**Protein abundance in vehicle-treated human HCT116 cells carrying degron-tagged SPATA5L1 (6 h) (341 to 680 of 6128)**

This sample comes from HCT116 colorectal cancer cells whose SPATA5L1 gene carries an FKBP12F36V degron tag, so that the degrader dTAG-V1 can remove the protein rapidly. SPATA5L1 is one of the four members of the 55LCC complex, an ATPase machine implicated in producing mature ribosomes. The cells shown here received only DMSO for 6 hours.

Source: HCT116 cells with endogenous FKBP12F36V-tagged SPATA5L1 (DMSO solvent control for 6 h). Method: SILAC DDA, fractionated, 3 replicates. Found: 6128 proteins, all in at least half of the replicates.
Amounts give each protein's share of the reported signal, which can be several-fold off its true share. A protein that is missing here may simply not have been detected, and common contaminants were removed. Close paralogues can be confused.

341. Multifunctional protein CAD (CAD)	0.065%
342. Bromodomain adjacent to zinc finger domain protein 1A (BAZ1A)	0.065%
343. Leucine-rich repeat-containing protein 59 (LRRC59)	0.065%
344. Threonine--tRNA ligase 1, cytoplasmic (TARS1)	0.065%
345. Malate dehydrogenase, cytoplasmic (MDH1)	0.064%
346. Tyrosine--tRNA ligase, cytoplasmic (YARS1)	0.064%
347. Thyroid hormone receptor-associated protein 3 (THRAP3)	0.064%
348. Eukaryotic initiation factor 4A-III (EIF4A3)	0.064%
349. Isoleucine--tRNA ligase, cytoplasmic (IARS1)	0.064%
350. Obg-like ATPase 1 (OLA1)	0.064%
351. Serine/threonine-protein phosphatase PP1-alpha catalytic subunit (PPP1CA)	0.063%
352. Proliferation marker protein Ki-67 (MKI67)	0.063%
353. Sodium/potassium-transporting ATPase subunit beta-3 (ATP1B3)	0.063%
354. Methionine--tRNA ligase, cytoplasmic (MARS1)	0.063%
355. Stathmin (STMN1)	0.063%
356. 28S rRNA (cytosine(4447)-C(5))-methyltransferase (NOP2)	0.063%
357. Small ribosomal subunit protein eS12 (RPS12)	0.063%
358. Small ribosomal subunit protein eS25 (RPS25)	0.063%
359. Small ribosomal subunit protein eS7 (RPS7)	0.063%
360. Treacle protein (TCOF1)	0.063%
361. Splicing factor 3B subunit 3 (SF3B3)	0.063%
362. Phenylalanine--tRNA ligase beta subunit (FARSB)	0.062%
363. GMP synthase [glutamine-hydrolyzing] (GMPS)	0.062%
364. Mitochondrial dicarboxylate carrier (B4DLN1)	0.062%
365. Mitochondrial proton/calcium exchanger protein (LETM1)	0.062%
366. Small ribosomal subunit protein eS21 (RPS21)	0.062%
367. Histone H1.0 (H1-0)	0.061%
368. Staphylococcal nuclease domain-containing protein 1 (SND1)	0.061%
369. Coatomer subunit gamma-1 (COPG1)	0.061%
370. Eukaryotic translation initiation factor 3 subunit C (EIF3C/EIF3CL)	0.061%
371. Annexin A3 (ANXA3)	0.061%
372. Creatine kinase U-type, mitochondrial (CKMT1A)	0.061%
373. Cytosol aminopeptidase (LAP3)	0.061%
374. ATP synthase peripheral stalk subunit OSCP, mitochondrial (ATP5PO)	0.061%
375. Tumor protein D54 (TPD52L2)	0.061%
376. Lupus La protein (SSB)	0.06%
377. Solute carrier family 25 member 3 (SLC25A3)	0.06%
378. Thioredoxin (TXN)	0.06%
379. Poly(rC)-binding protein 2 (PCBP2)	0.059%
380. Cysteine--tRNA ligase, cytoplasmic (CARS1)	0.059%
381. Cytochrome c oxidase subunit 4 isoform 1, mitochondrial (COX4I1)	0.059%
382. Splicing factor U2AF 65 kDa subunit (U2AF2)	0.059%
383. U1 small nuclear ribonucleoprotein 70 kDa (SNRNP70)	0.059%
384. FACT complex subunit SPT16 (SUPT16H)	0.059%
385. Serrate RNA effector molecule homolog (SRRT)	0.059%
386. 26S proteasome non-ATPase regulatory subunit 13 (PSMD13)	0.059%
387. Guanine nucleotide-binding protein-like 3 (GNL3)	0.058%
388. Mitochondrial import receptor subunit TOM70 (TOMM70)	0.058%
389. Small ribosomal subunit protein uS11 (RPS14)	0.058%
390. Retinaldehyde dehydrogenase 3 (ALDH1A3)	0.058%
391. Cytochrome b-c1 complex subunit Rieske, mitochondrial (UQCRFS1/UQCRFS1P1)	0.058%
392. Proteasome subunit alpha type-3 (PSMA3)	0.058%
393. LIM and SH3 domain protein 1 (LASP1)	0.057%
394. Junction plakoglobin (JUP)	0.057%
395. Sorbitol dehydrogenase (SORD)	0.057%
396. Proteasome activator complex subunit 1 (PSME1)	0.057%
397. Kinesin-1 heavy chain (KIF5B)	0.057%
398. Basigin (BSG)	0.057%
399. Glutamine--tRNA ligase (QARS1)	0.057%
400. Bcl-2-associated transcription factor 1 (BCLAF1)	0.057%
401. Eukaryotic translation initiation factor 3 subunit F (EIF3F)	0.056%
402. Adenylate kinase 2, mitochondrial (AK2)	0.056%
403. Heterogeneous nuclear ribonucleoprotein U-like protein 1 (HNRNPUL1)	0.056%
404. Cell cycle and apoptosis regulator protein 2 (CCAR2)	0.056%
405. Large ribosomal subunit protein eL31 (RPL31)	0.056%
406. Acidic leucine-rich nuclear phosphoprotein 32 family member B (ANP32B)	0.056%
407. Glucosidase 2 subunit beta (PRKCSH)	0.056%
408. Transferrin receptor protein 1 (TFRC)	0.055%
409. ADP/ATP translocase 2 (SLC25A5)	0.055%
410. 26S proteasome regulatory subunit 6B (PSMC4)	0.055%
411. Nucleosome assembly protein 1-like 1 (NAP1L1)	0.055%
412. Small ribosomal subunit protein uS7 (RPS5)	0.055%
413. THO complex subunit 4 (ALYREF)	0.055%
414. NSFL1 cofactor p47 (NSFL1C)	0.055%
415. Eukaryotic translation initiation factor 4B (EIF4B)	0.055%
416. DNA repair nuclease/redox regulator APEX1 (APEX1)	0.055%
417. Large ribosomal subunit protein eL27 (RPL27)	0.055%
418. Leucine-rich repeat-containing protein 47 (LRRC47)	0.054%
419. Dihydropyrimidinase-related protein 5 (DPYSL5)	0.054%
420. Regulator of chromosome condensation (RCC1)	0.054%
421. Aspartate aminotransferase, cytoplasmic (GOT1)	0.054%
422. ELAV-like protein 1 (ELAVL1)	0.054%
423. AP-1 complex subunit beta-1 (AP1B1)	0.054%
424. RNA-binding protein 14 (RBM14)	0.053%
425. Coactosin-like protein (COTL1)	0.053%
426. Ras-related protein Rab-11B (RAB11B)	0.053%
427. Eukaryotic translation initiation factor 2 subunit 2 (EIF2S2)	0.053%
428. Barrier-to-autointegration factor (BANF1)	0.053%
429. Inositol-3-phosphate synthase 1 (ISYNA1)	0.053%
430. Ubiquitin-conjugating enzyme E2 N (UBE2N/UBE2NL)	0.053%
431. Thymosin beta-10 (TMSB10)	0.053%
432. RNA cytidine acetyltransferase (NAT10)	0.053%
433. N-alpha-acetyltransferase 15, NatA auxiliary subunit (NAA15)	0.052%
434. Thioredoxin-dependent peroxide reductase, mitochondrial (PRDX3)	0.052%
435. Elongation factor 1-beta (EEF1B2)	0.052%
436. pre-rRNA 2'-O-ribose RNA methyltransferase FTSJ3 (FTSJ3)	0.052%
437. High mobility group protein HMG-I/HMG-Y (HMGA1)	0.052%
438. Phosphatidylethanolamine-binding protein 1 (PEBP1)	0.052%
439. DNA replication licensing factor MCM2 (MCM2)	0.052%
440. Isocitrate dehydrogenase [NADP] cytoplasmic (IDH1)	0.052%
441. Leucine--tRNA ligase, cytoplasmic (LARS1)	0.052%
442. Small ribosomal subunit protein eS28 (RPS28)	0.052%
443. Large ribosomal subunit protein uL14 (RPL23)	0.052%
444. dCTP pyrophosphatase 1 (DCTPP1)	0.052%
445. Testin (TES)	0.052%
446. Eukaryotic translation initiation factor 2 subunit 3 (EIF2S3/EIF2S3B)	0.051%
447. Myosin-10 (MYH10)	0.051%
448. 26S proteasome regulatory subunit 6A (PSMC3)	0.051%
449. Unconventional myosin-Ic (MYO1C)	0.051%
450. NADH-ubiquinone oxidoreductase 75 kDa subunit, mitochondrial (NDUFS1)	0.051%
451. Small ribosomal subunit protein uS9 (RPS16)	0.051%
452. Apoptotic chromatin condensation inducer 1 (ACIN1)	0.051%
453. Dihydrolipoyllysine-residue succinyltransferase component of 2-oxoglutarate dehydrogenase complex, mitochondrial (DLST)	0.051%
454. Transmembrane emp24 domain-containing protein 10 (TMED10)	0.051%
455. Golgi apparatus protein 1 (GLG1)	0.051%
456. Tripartite motif-containing protein 72 (TRIM72)	0.051%
457. Tubulin--tyrosine ligase-like protein 12 (TTLL12)	0.051%
458. KH domain-containing, RNA-binding, signal transduction-associated protein 1 (KHDRBS1)	0.05%
459. Elongation factor 1-delta (EEF1D)	0.05%
460. Ras-related protein Rab-7a (RAB7A)	0.05%
461. Coatomer subunit alpha (COPA)	0.05%
462. Mitochondrial import inner membrane translocase subunit TIM44 (TIMM44)	0.05%
463. Chloride intracellular channel protein 1 (CLIC1)	0.05%
464. Neutral amino acid transporter B(0) (SLC1A5)	0.049%
465. Hsp90 co-chaperone Cdc37 (CDC37)	0.049%
466. Plastin-3 (PLS3)	0.049%
467. Desmoplakin (DSP)	0.049%
468. NADH-cytochrome b5 reductase 3 (CYB5R3)	0.049%
469. Signal recognition particle 14 kDa protein (SRP14)	0.049%
470. Proteasome subunit alpha type-6 (PSMA6)	0.049%
471. Small nuclear ribonucleoprotein Sm D2 (SNRPD2)	0.049%
472. 14-3-3 protein theta (YWHAQ)	0.048%
473. Mitochondrial inner membrane m-AAA protease component AFG3L2 (AFG3L2)	0.048%
474. Peroxiredoxin-5, mitochondrial (PRDX5)	0.047%
475. Thioredoxin reductase 1, cytoplasmic (TXNRD1)	0.047%
476. Ubiquitin carboxyl-terminal hydrolase 5 (USP5)	0.047%
477. Phosphoglucomutase-1 (PGM1)	0.047%
478. Exportin-1 (XPO1)	0.047%
479. ATP-dependent RNA helicase DDX1 (DDX1)	0.047%
480. Glutathione reductase, mitochondrial (GSR)	0.047%
481. Hepatoma-derived growth factor (HDGF)	0.047%
482. HEAT repeat-containing protein 1 (HEATR1)	0.047%
483. Ribonuclease inhibitor (RNH1)	0.047%
484. Ornithine aminotransferase, mitochondrial (OAT)	0.046%
485. Myosin light polypeptide 6 (MYL6)	0.046%
486. Isocitrate dehydrogenase [NAD] subunit alpha, mitochondrial (IDH3A)	0.046%
487. 3-hydroxyacyl-CoA dehydrogenase type-2 (HSD17B10)	0.046%
488. Tryptophan--tRNA ligase, cytoplasmic (WARS1)	0.046%
489. Dynamin-1-like protein (DNM1L)	0.046%
490. LIM domain and actin-binding protein 1 (LIMA1)	0.046%
491. Catenin delta-1 (CTNND1)	0.046%
492. Thymosin beta-4 (TMSB4X)	0.046%
493. GTP-binding protein 4 (GTPBP4)	0.046%
494. Large ribosomal subunit protein eL20 (RPL18A)	0.045%
495. Peroxiredoxin-4 (PRDX4)	0.045%
496. Double-stranded RNA-specific adenosine deaminase (ADAR)	0.045%
497. Regulator of nonsense transcripts 1 (UPF1)	0.045%
498. Large ribosomal subunit protein uL15 (RPL27A)	0.045%
499. Catenin beta-1 (CTNNB1)	0.044%
500. Dolichyl-diphosphooligosaccharide--protein glycosyltransferase subunit 2 (RPN2)	0.044%
501. Cell growth-regulating nucleolar protein (LYAR)	0.044%
502. Pescadillo homolog (PES1)	0.044%
503. RNA-splicing ligase RtcB homolog (RTCB)	0.044%
504. 26S proteasome regulatory subunit 10B (PSMC6)	0.044%
505. Histidine--tRNA ligase, cytoplasmic (HARS1)	0.044%
506. DNA fragmentation factor subunit alpha (DFFA)	0.044%
507. Casein kinase II subunit alpha (CSNK2A1/CSNK2A3)	0.044%
508. Chromodomain-helicase-DNA-binding protein 4 (CHD4)	0.044%
509. ATP-dependent 6-phosphofructokinase, muscle type (PFKM)	0.043%
510. Luc7-like protein (LUC7L2)	0.043%
511. RNA cytosine C(5)-methyltransferase NSUN2 (NSUN2)	0.043%
512. Large ribosomal subunit protein eL21 (RPL21)	0.043%
513. Paraspeckle component 1 (PSPC1)	0.043%
514. Small ribosomal subunit protein uS19 (RPS15)	0.043%
515. Src substrate cortactin (CTTN)	0.043%
516. Nucleolar complex protein 3 homolog (NOC3L)	0.043%
517. Cystatin-B (CSTB)	0.043%
518. Ataxin-2-like protein (ATXN2L)	0.043%
519. Activated RNA polymerase II transcriptional coactivator p15 (SUB1)	0.043%
520. Core histone macro-H2A.1 (MACROH2A1)	0.043%
521. Eukaryotic translation initiation factor 3 subunit L (EIF3L)	0.043%
522. Heterogeneous nuclear ribonucleoprotein A/B (HNRNPAB)	0.042%
523. B-cell receptor-associated protein 31 (BCAP31)	0.042%
524. Probable ATP-dependent RNA helicase DDX17 (DDX17)	0.042%
525. Protein RCC2 (RCC2)	0.042%
526. Pyruvate dehydrogenase E1 component subunit beta, mitochondrial (PDHB)	0.042%
527. Myoferlin (MYOF)	0.042%
528. General vesicular transport factor p115 (USO1)	0.042%
529. Large ribosomal subunit protein eL38 (RPL38)	0.042%
530. 26S proteasome non-ATPase regulatory subunit 3 (PSMD3)	0.041%
531. Ribosomal RNA processing protein 1 homolog B (RRP1B)	0.041%
532. Pinin (PNN)	0.041%
533. Melanoma-associated antigen B2 (MAGEB2)	0.041%
534. Annexin A11 (ANXA11)	0.041%
535. Large ribosomal subunit protein uL29 (RPL35)	0.041%
536. Serine/arginine-rich splicing factor 7 (SRSF7)	0.041%
537. Large ribosomal subunit protein eL34 (RPL34)	0.041%
538. Serine--tRNA ligase, cytoplasmic (SARS1)	0.04%
539. ATP-dependent RNA helicase DHX30 (DHX30)	0.04%
540. Thimet oligopeptidase (THOP1)	0.04%
541. Cytochrome c oxidase subunit 2 (MT-CO2)	0.04%
542. Eukaryotic translation initiation factor 3 subunit I (EIF3I)	0.04%
543. Plakophilin-3 (PKP3)	0.04%
544. Acylamino-acid-releasing enzyme (APEH)	0.04%
545. Purine nucleoside phosphorylase (PNP)	0.04%
546. Flavin reductase (NADPH) (BLVRB)	0.04%
547. Integrin beta-4 (ITGB4)	0.04%
548. 14-3-3 protein eta (YWHAH)	0.04%
549. Vesicle-fusing ATPase (NSF)	0.04%
550. Flap endonuclease 1 (FEN1)	0.04%
551. Proteasome subunit alpha type-5 (PSMA5)	0.039%
552. Dihydrolipoyllysine-residue acetyltransferase component of pyruvate dehydrogenase complex, mitochondrial (DLAT)	0.039%
553. Monofunctional C1-tetrahydrofolate synthase, mitochondrial (MTHFD1L)	0.039%
554. Insulin-degrading enzyme (IDE)	0.039%
555. Cytosolic non-specific dipeptidase (CNDP2)	0.039%
556. Palladin (PALLD)	0.039%
557. Copine-3 (CPNE3)	0.039%
558. Cleavage and polyadenylation specificity factor subunit 5 (NUDT21)	0.039%
559. Protein DEK (DEK)	0.039%
560. S-adenosylmethionine synthase isoform type-2 (MAT2A)	0.039%
561. Elongin-C (ELOC)	0.039%
562. Protein phosphatase 1G (PPM1G)	0.039%
563. NADPH:adrenodoxin oxidoreductase, mitochondrial (FDXR)	0.039%
564. Isocitrate dehydrogenase [NAD] subunit beta, mitochondrial (IDH3B)	0.039%
565. Cytochrome c1, heme protein, mitochondrial (CYC1)	0.039%
566. ATP-binding cassette sub-family E member 1 (ABCE1)	0.039%
567. Succinate dehydrogenase [ubiquinone] flavoprotein subunit, mitochondrial (SDHA)	0.039%
568. Protein ITPRID2 (ITPRID2)	0.039%
569. Gem-associated protein 5 (GEMIN5)	0.039%
570. Histone-binding protein RBBP4 (RBBP4)	0.038%
571. H/ACA ribonucleoprotein complex subunit DKC1 (DKC1)	0.038%
572. Retinol-binding protein 1 (RBP1)	0.038%
573. Coiled-coil domain-containing protein 124 (CCDC124)	0.038%
574. Thioredoxin-related transmembrane protein 1 (TMX1)	0.038%
575. Asparagine--tRNA ligase, cytoplasmic (NARS1)	0.038%
576. 26S proteasome non-ATPase regulatory subunit 7 (PSMD7)	0.038%
577. ATP-dependent RNA helicase DDX42 (DDX42)	0.038%
578. Serine/arginine-rich splicing factor 3 (SRSF3)	0.038%
579. Vesicle-associated membrane protein-associated protein A (VAPA)	0.038%
580. Macrophage-capping protein (CAPG)	0.038%
581. Fumarate hydratase, mitochondrial (FH)	0.037%
582. Na(+)/H(+) exchange regulatory cofactor NHE-RF1 (NHERF1)	0.037%
583. SUMO-conjugating enzyme UBC9 (UBE2I)	0.037%
584. Serine/arginine repetitive matrix protein 1 (SRRM1)	0.037%
585. DnaJ homolog subfamily A member 2 (DNAJA2)	0.037%
586. Desmoglein-2 (DSG2)	0.037%
587. Eukaryotic translation initiation factor 2 subunit 1 (EIF2S1)	0.037%
588. Septin-2 (SEPTIN2)	0.037%
589. Septin-7 (SEPTIN7)	0.037%
590. Tubulin-specific chaperone A (TBCA)	0.037%
591. Large ribosomal subunit protein uL6 (RPL9)	0.037%
592. Histone deacetylase 7 (HDAC7)	0.037%
593. Small nuclear ribonucleoprotein Sm D3 (SNRPD3)	0.037%
594. Eukaryotic translation initiation factor 4 gamma 2 (EIF4G2)	0.037%
595. Tight junction protein 1 (TJP1)	0.037%
596. Emerin (EMD)	0.037%
597. Large ribosomal subunit protein eL29 (RPL29)	0.036%
598. Apoptosis-inducing factor 1, mitochondrial (AIFM1)	0.036%
599. Solute carrier family 2, facilitated glucose transporter member 1 (SLC2A1)	0.036%
600. Proteasome subunit beta type-3 (PSMB3)	0.036%
601. Large ribosomal subunit protein eL33 (RPL35A)	0.036%
602. Vigilin (HDLBP)	0.036%
603. Thymidine phosphorylase (TYMP)	0.036%
604. eIF5-mimic protein 2 (BZW1)	0.036%
605. Sister chromatid cohesion protein PDS5 homolog A (PDS5A)	0.036%
606. Hypoxanthine-guanine phosphoribosyltransferase (HPRT1)	0.036%
607. Splicing factor 3A subunit 3 (SF3A3)	0.036%
608. V-type proton ATPase catalytic subunit A (ATP6V1A)	0.036%
609. Dual specificity mitogen-activated protein kinase kinase 2 (MAP2K2)	0.036%
610. 26S proteasome non-ATPase regulatory subunit 6 (PSMD6)	0.036%
611. Rho GDP-dissociation inhibitor 1 (ARHGDIA)	0.035%
612. Eukaryotic peptide chain release factor GTP-binding subunit ERF3A (GSPT1)	0.035%
613. Far upstream element-binding protein 3 (FUBP3)	0.035%
614. Dynactin subunit 1 (DCTN1)	0.035%
615. Large ribosomal subunit protein eL36 (RPL36)	0.035%
616. Small ribosomal subunit protein eS27 (RPS27)	0.035%
617. Integrin alpha-3 (ITGA3)	0.035%
618. Enhancer of mRNA-decapping protein 4 (EDC4)	0.035%
619. E3 ubiquitin/ISG15 ligase TRIM25 (TRIM25)	0.035%
620. ATP synthase peripheral stalk subunit d, mitochondrial (ATP5PD)	0.035%
621. PAT complex subunit CCDC47 (CCDC47)	0.035%
622. NHP2-like protein 1 (SNU13)	0.035%
623. Kinectin (KTN1)	0.035%
624. Coatomer subunit delta (ARCN1)	0.035%
625. DnaJ homolog subfamily B member 1 (DNAJB1)	0.035%
626. Calcyclin-binding protein (CACYBP)	0.035%
627. Calpastatin (CAST)	0.035%
628. Enoyl-CoA delta isomerase 1, mitochondrial (ECI1)	0.035%
629. Heterogeneous nuclear ribonucleoprotein U-like protein 2 (HNRNPUL2)	0.035%
630. Myosin-14 (MYH14)	0.035%
631. Pre-mRNA-processing factor 19 (PRPF19)	0.034%
632. Pre-mRNA-processing factor 40 homolog A (PRPF40A)	0.034%
633. Bifunctional methylenetetrahydrofolate dehydrogenase/cyclohydrolase, mitochondrial (MTHFD2)	0.034%
634. Peptidyl-prolyl cis-trans isomerase F, mitochondrial (PPIF)	0.034%
635. Annexin A7 (ANXA7)	0.034%
636. Eukaryotic translation initiation factor 3 subunit G (EIF3G)	0.034%
637. Major vault protein (MVP)	0.034%
638. Ubiquitin carboxyl-terminal hydrolase 7 (USP7)	0.034%
639. U2 snRNP-associated SURP motif-containing protein (U2SURP)	0.034%
640. Sideroflexin-1 (SFXN1)	0.034%
641. ADP-sugar pyrophosphatase (NUDT5)	0.034%
642. Ribosomal RNA processing protein 1 homolog A (RRP1)	0.034%
643. Aminopeptidase B (RNPEP)	0.034%
644. Ribosome biogenesis protein BOP1 (BOP1)	0.034%
645. Reticulon-4 (RTN4)	0.034%
646. SWI/SNF-related matrix-associated actin-dependent regulator of chromatin subfamily A member 5 (SMARCA5)	0.034%
647. Proteasome subunit alpha type-2 (PSMA2)	0.034%
648. Translin (TSN)	0.034%
649. Band 4.1-like protein 2 (EPB41L2)	0.034%
650. Protein PRRC2C (PRRC2C)	0.034%
651. Jupiter microtubule associated homolog 1 (JPT1)	0.034%
652. Twinfilin-2 (TWF2)	0.034%
653. Fibronectin (FN1)	0.034%
654. Acidic leucine-rich nuclear phosphoprotein 32 family member E (ANP32E)	0.033%
655. Alcohol dehydrogenase class-3 (ADH5)	0.033%
656. Tropomodulin-3 (TMOD3)	0.033%
657. Eukaryotic translation initiation factor 4H (EIF4H)	0.033%
658. ATP-dependent RNA helicase DDX24 (DDX24)	0.033%
659. Cytoskeleton-associated protein 4 (CKAP4)	0.033%
660. Protein SON (SON)	0.033%
661. Elongation factor 1-alpha 2 (EEF1A2)	0.033%
662. Proteasome subunit beta type-1 (PSMB1)	0.033%
663. Small ribosomal subunit protein uS12 (RPS23)	0.033%
664. Vacuolar protein sorting-associated protein 35 (VPS35)	0.033%
665. Single-stranded DNA-binding protein, mitochondrial (SSBP1)	0.033%
666. Mitochondrial-processing peptidase subunit alpha (PMPCA)	0.033%
667. Cytochrome b-c1 complex subunit 2, mitochondrial (UQCRC2)	0.033%
668. Cytosolic acyl coenzyme A thioester hydrolase (ACOT7)	0.033%
669. Stomatin-like protein 2, mitochondrial (STOML2)	0.032%
670. Septin-11 (SEPTIN11)	0.032%
671. U1 small nuclear ribonucleoprotein A (SNRPA)	0.032%
672. Ribosome biogenesis regulatory protein homolog (RRS1)	0.032%
673. ADP-ribosylation factor 1 (ARF1/ARF3)	0.032%
674. DnaJ homolog subfamily C member 14 (H0YHG0)	0.032%
675. Lamina-associated polypeptide 2, isoform alpha (TMPO)	0.032%
676. Transcription elongation regulator 1 (TCERG1)	0.032%
677. Tropomyosin beta chain (TPM2)	0.032%
678. UDP-glucose 6-dehydrogenase (UGDH)	0.032%
679. Dynamin-2 (DNM2)	0.032%
680. Phosphoenolpyruvate carboxykinase [GTP], mitochondrial (PCK2)	0.032%